## hnrpl, Heterogeneous nuclear ribonucleoprotein L, Danio rerio [Q7ZW09]

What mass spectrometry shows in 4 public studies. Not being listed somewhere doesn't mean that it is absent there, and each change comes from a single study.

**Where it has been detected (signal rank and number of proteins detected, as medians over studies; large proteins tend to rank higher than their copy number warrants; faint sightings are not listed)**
- larva; no. 120 of 1300 (1 study)
- embryo; no. 520 of 7700 (1 study)
- larval trunk; no. 880 of 5700 (1 study)
- atrium; no. 880 of 5300 (1 study)
- ventricle; no. 960 of 5000 (1 study)